Title: Neurospora crassa NCU01938 Transcription factor RfeG [V5IQ57]

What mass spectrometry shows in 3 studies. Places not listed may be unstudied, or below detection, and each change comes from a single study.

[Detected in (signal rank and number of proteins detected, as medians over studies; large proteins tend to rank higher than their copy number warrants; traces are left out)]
  conidia — rank 1400 of 3600 (1 study)
  cultured cells — rank 1400 of 3200 (2 studies, 1400 to 1500)
  mycelium — rank 1800 of 3600 (1 study)